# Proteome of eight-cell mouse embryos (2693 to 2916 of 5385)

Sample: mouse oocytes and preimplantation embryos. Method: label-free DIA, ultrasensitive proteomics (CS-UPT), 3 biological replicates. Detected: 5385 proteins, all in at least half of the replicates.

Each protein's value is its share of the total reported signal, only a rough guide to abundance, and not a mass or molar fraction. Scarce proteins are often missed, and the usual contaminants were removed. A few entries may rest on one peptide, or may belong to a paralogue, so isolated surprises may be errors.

| Gene | Accession | Protein | Share (ppm) | Detected in |
| --- | --- | --- | --- | --- |
| Pdcd2 | P46718 | Programmed cell death protein 2 | 39 | 3/3 |
| Nat14 | Q8BVG8 | Probable N-acetyltransferase 14 | 39 | 3/3 |
| Smap2 | Q7TN29 | Stromal membrane-associated protein 2 | 39 | 3/3 |
| Fnta | Q61239 | Protein farnesyltransferase/geranylgeranyltransferase type-1 subunit alpha | 39 | 3/3 |
| Macroh2a1 | Q9QZQ8 | Core histone macro-H2A.1 | 39 | 3/3 |
| Ppcs | Q8VDG5 | Phosphopantothenate--cysteine ligase | 39 | 3/3 |
| Ndufb9 | Q9CQJ8 | NADH dehydrogenase [ubiquinone] 1 beta subcomplex subunit 9 | 39 | 3/3 |
| D7Ertd443e | D2J0Y4 | (E2-independent) E3 ubiquitin-conjugating enzyme FATS | 39 | 3/3 |
| Rbm26 | Q6NZN0 | RNA-binding protein 26 | 39 | 3/3 |
| Sun1 | Q9D666 | SUN domain-containing protein 1 | 39 | 3/3 |
| Cpsf1 | Q9EPU4 | Cleavage and polyadenylation specificity factor subunit 1 | 39 | 3/3 |
| Polr1b | P70700 | DNA-directed RNA polymerase I subunit RPA2 | 39 | 3/3 |
| Clptm1 | Q8VBZ3 | Putative lipid scramblase CLPTM1 | 39 | 3/3 |
| Haus5 | Q9D786 | HAUS augmin-like complex subunit 5 | 39 | 3/3 |
| Vipas39 | Q8BGQ1 | Spermatogenesis-defective protein 39 homolog | 38 | 3/3 |
| Gdi1 | P50396 | Rab GDP dissociation inhibitor alpha | 38 | 3/3 |
| Arfgef1 | G3X9K3 | Brefeldin A-inhibited guanine nucleotide-exchange protein 1 | 38 | 3/3 |
| Ostf1 | Q62422 | Osteoclast-stimulating factor 1 | 38 | 3/3 |
| Lipt2 | Q9D009 | Octanoyl-[acyl-carrier-protein]:protein N-octanoyltransferase LIPT2, mitochondrial | 38 | 3/3 |
| Numa1 | E9Q7G0 | Nuclear mitotic apparatus protein 1 | 38 | 3/3 |
| Slc30a3 | P97441 | Probable proton-coupled zinc antiporter SLC30A3 | 38 | 3/3 |
| Surf6 | P70279 | Surfeit locus protein 6 | 38 | 3/3 |
| Afmid | Q8K4H1 | Kynurenine formamidase | 38 | 3/3 |
| Dcaf13 | Q6PAC3 | DDB1- and CUL4-associated factor 13 | 38 | 3/3 |
| Dlg1 | Q811D0 | Disks large homolog 1 | 38 | 3/3 |
| Rpf1 | Q7TND5 | Ribosome production factor 1 | 38 | 3/3 |
| Mpdz | Q8VBX6 | Multiple PDZ domain protein | 38 | 3/3 |
| Gsk3b | Q9WV60 | Glycogen synthase kinase-3 beta | 38 | 3/3 |
| Necap2 | Q9D1J1 | Adaptin ear-binding coat-associated protein 2 | 38 | 3/3 |
| Krr1 | Q8BGA5 | KRR1 small subunit processome component homolog | 38 | 3/3 |
| Serpina3k | P07759 | Serine protease inhibitor A3K | 38 | 3/3 |
| Tnpo2 | Q99LG2 | Transportin-2 | 38 | 3/3 |
| Ndufs8 | Q8K3J1 | NADH dehydrogenase [ubiquinone] iron-sulfur protein 8, mitochondrial | 38 | 3/3 |
| Gfm2 | Q8R2Q4 | Ribosome-releasing factor 2, mitochondrial | 38 | 3/3 |
| Rpf2 | Q9JJ80 | Ribosome production factor 2 homolog | 38 | 3/3 |
| Tacc1 | Q6Y685 | Transforming acidic coiled-coil-containing protein 1 | 38 | 3/3 |
| Atp5pf | P97450 | ATP synthase peripheral stalk subunit F6, mitochondrial | 38 | 3/3 |
| Impa1 | O55023 | Inositol monophosphatase 1 | 38 | 3/3 |
| Pdlim5 | Q8CI51 | PDZ and LIM domain protein 5 | 38 | 3/3 |
| Utp3 | Q9JI13 | Something about silencing protein 10 | 38 | 3/3 |
| Gnpnat1 | Q9JK38 | Glucosamine 6-phosphate N-acetyltransferase | 38 | 3/3 |
| Chd1 | P40201 | Chromodomain-helicase-DNA-binding protein 1 | 38 | 3/3 |
| Nrbp1 | Q99J45 | Nuclear receptor-binding protein | 38 | 3/3 |
| Faim | Q9WUD8 | Fas apoptotic inhibitory molecule 1 | 38 | 3/3 |
| Lclat1 | Q3UN02 | Lysocardiolipin acyltransferase 1 | 38 | 3/3 |
| Stx7 | O70439 | Syntaxin-7 | 38 | 3/3 |
| Haus8 | Q99L00 | HAUS augmin-like complex subunit 8 | 38 | 3/3 |
| Fbxl20 | Q9CZV8 | F-box/LRR-repeat protein 20 | 38 | 3/3 |
| Stx8 | O88983 | Syntaxin-8 | 38 | 3/3 |
| Asz1 | Q8VD46 | Ankyrin repeat, SAM and basic leucine zipper domain-containing protein 1 | 38 | 3/3 |
| Heatr3 | Q8BQM4 | HEAT repeat-containing protein 3 | 38 | 3/3 |
| Gcnt1 | Q09324 | Beta-1,3-galactosyl-O-glycosyl-glycoprotein beta-1,6-N-acetylglucosaminyltransferase | 38 | 3/3 |
| Mri1 | Q9CQT1 | Methylthioribose-1-phosphate isomerase | 38 | 3/3 |
| Bod1l | E9Q6J5 | Biorientation of chromosomes in cell division protein 1-like 1 | 38 | 3/3 |
| Lamp2 | P17047 | Lysosome-associated membrane glycoprotein 2 | 38 | 3/3 |
| Cdh1 | P09803 | Cadherin-1 | 38 | 3/3 |
| Abcb1b | P06795 | ATP-dependent translocase ABCB1 | 38 | 3/3 |
| Prpf38b | Q80SY5 | Pre-mRNA-splicing factor 38B | 38 | 3/3 |
| Fmr1 | P35922 | Fragile X messenger ribonucleoprotein 1 | 38 | 3/3 |
| Prkar1a | Q9DBC7 | cAMP-dependent protein kinase type I-alpha regulatory subunit | 37 | 3/3 |
| Nudt21 | Q9CQF3 | Cleavage and polyadenylation specificity factor subunit 5 | 37 | 3/3 |
| Wdr11 | Q8K1X1 | WD repeat-containing protein 11 | 37 | 3/3 |
| Btrc | Q3ULA2 | F-box/WD repeat-containing protein 1A | 37 | 3/3 |
| Pcid2 | Q8BFV2 | PCI domain-containing protein 2 | 37 | 3/3 |
| Epg5 | Q80TA9 | Ectopic P granules protein 5 homolog | 37 | 3/3 |
| Srp14 | P16254 | Signal recognition particle 14 kDa protein | 37 | 3/3 |
| Pstpip1 | P97814 | Proline-serine-threonine phosphatase-interacting protein 1 | 37 | 3/3 |
| Tomm20 | Q9DCC8 | Mitochondrial import receptor subunit TOM20 homolog | 37 | 3/3 |
| Grwd1 | Q810D6 | Glutamate-rich WD repeat-containing protein 1 | 37 | 3/3 |
| Fbxo30 | Q8BJL1 | F-box only protein 30 | 37 | 3/3 |
| Man1b1 | A2AJ15 | Endoplasmic reticulum mannosyl-oligosaccharide 1,2-alpha-mannosidase | 37 | 3/3 |
| Lig1 | P37913 | DNA ligase 1 | 37 | 3/3 |
| Tra2a | Q6PFR5 | Transformer-2 protein homolog alpha | 37 | 3/3 |
| Hspa14 | Q99M31 | Heat shock 70 kDa protein 14 | 37 | 3/3 |
| Rab35 | Q6PHN9 | Ras-related protein Rab-35 | 37 | 3/3 |
| Tsr2 | Q8C8T8 | Pre-rRNA-processing protein TSR2 homolog | 37 | 3/3 |
| Safb2 | Q80YR5 | Scaffold attachment factor B2 | 37 | 3/3 |
| Hspbap1 | Q8BK58 | HSPB1-associated protein 1 | 37 | 3/3 |
| Phyhipl | Q8BGT8 | Phytanoyl-CoA hydroxylase-interacting protein-like | 37 | 3/3 |
| Polr2h | Q923G2 | DNA-directed RNA polymerases I, II, and III subunit RPABC3 | 37 | 3/3 |
| Ube2w | Q8VDW4 | Ubiquitin-conjugating enzyme E2 W | 37 | 3/3 |
| Hmgn5 | Q9JL35 | High mobility group nucleosome-binding domain-containing protein 5 | 37 | 3/3 |
| Tex10 | Q3URQ0 | Testis-expressed protein 10 | 37 | 3/3 |
| Aurkaip1 | Q9DCJ7 | Small ribosomal subunit protein mS38 | 37 | 3/3 |
| Rpia | P47968 | Ribose-5-phosphate isomerase | 37 | 3/3 |
| Paat | Q9D2Q3 | ATPase PAAT | 37 | 3/3 |
| Babam2 | Q8K3W0 | BRISC and BRCA1-A complex member 2 | 37 | 3/3 |
| Ppef1 | O35655 | Serine/threonine-protein phosphatase with EF-hands 1 | 37 | 2/3 |
| Carnmt1 | Q80UY1 | Carnosine N-methyltransferase | 37 | 3/3 |
| Ggps1 | Q9WTN0 | Geranylgeranyl pyrophosphate synthase | 37 | 3/3 |
| Akt1 | P31750 | RAC-alpha serine/threonine-protein kinase | 37 | 3/3 |
| Flot1 | O08917 | Flotillin-1 | 37 | 3/3 |
| Nop14 | Q8R3N1 | Nucleolar protein 14 | 37 | 3/3 |
| Rpusd4 | Q9CWX4 | Pseudouridylate synthase RPUSD4, mitochondrial | 37 | 3/3 |
| Ap1s2 | Q9DB50 | AP-1 complex subunit sigma-2 | 37 | 2/3 |
| Timmdc1 | Q8BUY5 | Complex I assembly factor TIMMDC1, mitochondrial | 37 | 3/3 |
| Slc6a9 | P28571 | Sodium- and chloride-dependent glycine transporter 1 | 37 | 3/3 |
| Mrpl12 | Q9DB15 | Large ribosomal subunit protein bL12m | 37 | 3/3 |
| Mkrn2 | Q9ERV1 | E3 ubiquitin-protein ligase makorin-2 | 37 | 3/3 |
| Zc3h15 | Q3TIV5 | Zinc finger CCCH domain-containing protein 15 | 37 | 3/3 |
| Ap3d1 | O54774 | AP-3 complex subunit delta-1 | 37 | 3/3 |
| Gcdh | Q60759 | Glutaryl-CoA dehydrogenase, mitochondrial | 36 | 3/3 |
| Abt1 | Q9QYL7 | Activator of basal transcription 1 | 36 | 3/3 |
| Btf3 | Q64152 | Transcription factor BTF3 | 36 | 3/3 |
| Khdc4 | Q3TCX3 | KH homology domain-containing protein 4 | 36 | 3/3 |
| Map7 | O88735 | Ensconsin | 36 | 3/3 |
| Paip1 | Q8VE62 | Polyadenylate-binding protein-interacting protein 1 | 36 | 3/3 |
| Coq7 | P97478 | NADPH-dependent 3-demethoxyubiquinone 3-hydroxylase, mitochondrial | 36 | 3/3 |
| Aldoc | P05063 | Fructose-bisphosphate aldolase C | 36 | 3/3 |
| Sart1 | Q9Z315 | U4/U6.U5 tri-snRNP-associated protein 1 | 36 | 3/3 |
| Stx16 | Q8BVI5 | Syntaxin-16 | 36 | 3/3 |
| Alg10b | Q3UGP8 | Dol-P-Glc:Glc(2)Man(9)GlcNAc(2)-PP-Dol alpha-1,2-glucosyltransferase | 36 | 3/3 |
| Rbm19 | Q8R3C6 | Probable RNA-binding protein 19 | 36 | 3/3 |
| Sympk | Q80X82 | Symplekin | 36 | 3/3 |
| Renbp | P82343 | N-acylglucosamine 2-epimerase | 36 | 3/3 |
| Csnk1g3 | Q8C4X2 | Casein kinase I isoform gamma-3 | 36 | 3/3 |
| Sh3glb1 | Q9JK48 | Endophilin-B1 | 36 | 3/3 |
| Ndrg4 | Q8BTG7 | Protein NDRG4 | 36 | 3/3 |
| Gata6 | Q61169 | Transcription factor GATA-6 | 36 | 3/3 |
| Setd6 | Q9CWY3 | N-lysine methyltransferase SETD6 | 36 | 3/3 |
| Cdan1 | Q8CC12 | Codanin-1 | 36 | 3/3 |
| Capg | P24452 | Macrophage-capping protein | 36 | 3/3 |
| Sf3a2 | Q62203 | Splicing factor 3A subunit 2 | 36 | 3/3 |
| Them4 | Q3UUI3 | Acyl-coenzyme A thioesterase THEM4 | 36 | 3/3 |
| Xxylt1 | Q3U4G3 | Xyloside xylosyltransferase 1 | 36 | 2/3 |
| Sh3bp2 | Q06649 | SH3 domain-binding protein 2 | 36 | 3/3 |
| Nudt19 | P11930 | Acyl-coenzyme A diphosphatase NUDT19 | 36 | 3/3 |
| Ksr1 | Q61097 | Kinase suppressor of Ras 1 | 36 | 3/3 |
| Arg1 | Q61176 | Arginase-1 | 36 | 3/3 |
| Lzic | Q8K3C3 | Protein LZIC | 36 | 3/3 |
| Sacs | Q9JLC8 | Sacsin | 36 | 3/3 |
| Plcb3 | P51432 | 1-phosphatidylinositol 4,5-bisphosphate phosphodiesterase beta-3 | 36 | 3/3 |
| Vps16 | Q920Q4 | Vacuolar protein sorting-associated protein 16 homolog | 36 | 3/3 |
| Ogfr | Q99PG2 | Opioid growth factor receptor | 36 | 3/3 |
| Cog8 | Q9JJA2 | Conserved oligomeric Golgi complex subunit 8 | 36 | 3/3 |
| Baz1b | Q9Z277 | Tyrosine-protein kinase BAZ1B | 36 | 3/3 |
| Maea | Q4VC33 | E3 ubiquitin-protein transferase MAEA | 36 | 3/3 |
| Hikeshi | Q9DD02 | Protein Hikeshi | 36 | 3/3 |
| Agk | Q9ESW4 | Acylglycerol kinase, mitochondrial | 36 | 3/3 |
| Dnajb6 | O54946 | DnaJ homolog subfamily B member 6 | 36 | 3/3 |
| Ramac | Q9CQY2 | RNA guanine-N7 methyltransferase activating subunit | 36 | 3/3 |
| Ezr | P26040 | Ezrin | 36 | 3/3 |
| Prr5l | A2AVJ5 | Proline-rich protein 5-like | 35 | 3/3 |
| Bend3 | Q6PAL0 | BEN domain-containing protein 3 | 35 | 3/3 |
| Sar1b | Q9CQC9 | Small COPII coat GTPase SAR1B | 35 | 3/3 |
| Cpsf6 | Q6NVF9 | Cleavage and polyadenylation specificity factor subunit 6 | 35 | 3/3 |
| Psmb8 | P28063 | Proteasome subunit beta type-8 | 35 | 3/3 |
| Gripap1 | Q8VD04 | GRIP1-associated protein 1 | 35 | 3/3 |
| Gstz1 | Q9WVL0 | Maleylacetoacetate isomerase | 35 | 3/3 |
| Apba2 | P98084 | Amyloid-beta A4 precursor protein-binding family A member 2 | 35 | 3/3 |
| Krt19 | P19001 | Keratin, type I cytoskeletal 19 | 35 | 3/3 |
| Phactr4 | Q501J7 | Phosphatase and actin regulator 4 | 35 | 3/3 |
| Med18 | Q9CZ82 | Mediator of RNA polymerase II transcription subunit 18 | 35 | 3/3 |
| Senp3 | Q9EP97 | Sentrin-specific protease 3 | 35 | 3/3 |
| Knstrn | Q9D9Z1 | Small kinetochore-associated protein | 35 | 3/3 |
| Gch1 | Q05915 | GTP cyclohydrolase 1 | 35 | 3/3 |
| Ldhd | Q7TNG8 | Probable D-lactate dehydrogenase, mitochondrial | 35 | 3/3 |
| Trip4 | Q9QXN3 | Activating signal cointegrator 1 | 35 | 3/3 |
| Rab38 | Q8QZZ8 | Ras-related protein Rab-38 | 35 | 3/3 |
| Hint3 | Q9CPS6 | Adenosine 5'-monophosphoramidase HINT3 | 35 | 3/3 |
| Rbm17 | Q8JZX4 | Splicing factor 45 | 35 | 3/3 |
| Smarcad1 | Q04692 | SWI/SNF-related matrix-associated actin-dependent regulator of chromatin subfamily A containing DEAD/H box 1 | 35 | 3/3 |
| Vamp4 | O70480 | Vesicle-associated membrane protein 4 | 35 | 3/3 |
| Rabgap1 | A2AWA9 | Rab GTPase-activating protein 1 | 35 | 3/3 |
| Thoc3 | Q8VE80 | THO complex subunit 3 | 35 | 3/3 |
| Zfand6 | Q9DCH6 | AN1-type zinc finger protein 6 | 35 | 3/3 |
| Vps35l | Q8BWQ6 | VPS35 endosomal protein-sorting factor-like | 35 | 3/3 |
| Actn3 | O88990 | Alpha-actinin-3 | 35 | 3/3 |
| Tdpoz4 | Q6YCH2 | TD and POZ domain-containing protein 4 | 35 | 3/3 |
| Abcb9 | Q9JJ59 | ABC-type oligopeptide transporter ABCB9 | 35 | 3/3 |
| Chp1 | P61022 | Calcineurin B homologous protein 1 | 35 | 3/3 |
| Hddc2 | Q3SXD3 | 5'-deoxynucleotidase HDDC2 | 35 | 3/3 |
| Atp13a3 | Q5XF89 | Polyamine-transporting ATPase 13A3 | 35 | 3/3 |
| Wdhd1 | P59328 | WD repeat and HMG-box DNA-binding protein 1 | 35 | 3/3 |
| Napsa | O09043 | Napsin-A | 35 | 3/3 |
| Sec62 | Q8BU14 | Translocation protein SEC62 | 35 | 3/3 |
| Psip1 | Q99JF8 | PC4 and SFRS1-interacting protein | 35 | 3/3 |
| Ssu72 | Q9CY97 | RNA polymerase II subunit A C-terminal domain phosphatase SSU72 | 35 | 3/3 |
| Brme1 | Q6DIA7 | Break repair meiotic recombinase recruitment factor 1 | 35 | 3/3 |
| Sfxn5 | Q925N0 | Sideroflexin-5 | 35 | 3/3 |
| Nmd3 | Q99L48 | 60S ribosomal export protein NMD3 | 35 | 3/3 |
| Esrp2 | Q8K0G8 | Epithelial splicing regulatory protein 2 | 34 | 3/3 |
| Cacybp | Q9CXW3 | Calcyclin-binding protein | 34 | 3/3 |
| Shroom2 | A2ALU4 | Protein Shroom2 | 34 | 3/3 |
| Cds1 | P98191 | Phosphatidate cytidylyltransferase 1 | 34 | 3/3 |
| Mtres1 | Q9CQF4 | Mitochondrial transcription rescue factor 1 | 34 | 3/3 |
| Egln1 | Q91YE3 | Egl nine homolog 1 | 34 | 3/3 |
| Riox2 | Q8CD15 | Ribosomal oxygenase 2 | 34 | 3/3 |
| Ykt6 | Q9CQW1 | Synaptobrevin homolog YKT6 | 34 | 3/3 |
| Ddx4 | Q61496 | ATP-dependent RNA helicase DDX4 | 34 | 3/3 |
| Rmnd1 | Q8CI78 | Required for meiotic nuclear division protein 1 homolog | 34 | 3/3 |
| Arl6ip1 | Q9JKW0 | ADP-ribosylation factor-like protein 6-interacting protein 1 | 34 | 3/3 |
| Selenoo | Q9DBC0 | Protein adenylyltransferase SelO, mitochondrial | 34 | 3/3 |
| Ptrh1 | Q8BW00 | Probable peptidyl-tRNA hydrolase | 34 | 3/3 |
| Coa7 | Q921H9 | Cytochrome c oxidase assembly factor 7 | 34 | 3/3 |
| Metap1d | Q9CPW9 | Methionine aminopeptidase 1D, mitochondrial | 34 | 3/3 |
| Raver1 | Q9CW46 | Ribonucleoprotein PTB-binding 1 | 34 | 3/3 |
| Ccdc88b | Q4QRL3 | Coiled-coil domain-containing protein 88B | 34 | 2/3 |
| Atox1 | O08997 | Copper transport protein ATOX1 | 34 | 3/3 |
| Sec63 | Q8VHE0 | Translocation protein SEC63 homolog | 34 | 3/3 |
| Tars2 | Q3UQ84 | Threonine--tRNA ligase, mitochondrial | 34 | 3/3 |
| Xab2 | Q9DCD2 | Pre-mRNA-splicing factor SYF1 | 34 | 3/3 |
| Aatf | Q9JKX4 | Protein AATF | 34 | 3/3 |
| Oxct2b/Oxct2a | Q9ESL0 | Succinyl-CoA:3-ketoacid coenzyme A transferase 2B, mitochondrial | 34 | 3/3 |
| Bloc1s4 | Q8VED2 | Biogenesis of lysosome-related organelles complex 1 subunit 4 | 34 | 3/3 |
| Fbxw11 | Q5SRY7 | F-box/WD repeat-containing protein 11 | 34 | 3/3 |
| Hexb | P20060 | Beta-hexosaminidase subunit beta | 34 | 3/3 |
| Nfatc2ip | O09130 | NFATC2-interacting protein | 34 | 3/3 |
| F11r | O88792 | Junctional adhesion molecule A | 34 | 3/3 |
| Gnai2 | P08752 | Guanine nucleotide-binding protein G(i) subunit alpha-2 | 34 | 3/3 |
| Cdca8 | Q8BHX3 | Borealin | 34 | 3/3 |
| Gnpat | P98192 | Dihydroxyacetone phosphate acyltransferase | 34 | 3/3 |
| Nxn | P97346 | Nucleoredoxin | 34 | 3/3 |
| Mrpl15 | Q9CPR5 | Large ribosomal subunit protein uL15m | 34 | 3/3 |
| Nol10 | Q5RJG1 | Nucleolar protein 10 | 34 | 3/3 |
| Mff | Q6PCP5 | Mitochondrial fission factor | 34 | 3/3 |
| Ccdc9 | Q8VC31 | Coiled-coil domain-containing protein 9 | 34 | 3/3 |
| Arhgap28 | Q8BN58 | Rho GTPase-activating protein 28 | 34 | 3/3 |
| Rnf181 | Q9CY62 | E3 ubiquitin-protein ligase RNF181 | 34 | 3/3 |
| Reep6 | Q9JM62 | Receptor expression-enhancing protein 6 | 34 | 3/3 |
| Mrpl47 | Q8K2Y7 | Large ribosomal subunit protein uL29m | 34 | 3/3 |
| Pals1 | Q9JLB2 | Protein PALS1 | 34 | 3/3 |
| Srrm1 | Q52KI8 | Serine/arginine repetitive matrix protein 1 | 34 | 3/3 |
| Vps50 | Q8CI71 | Syndetin | 34 | 3/3 |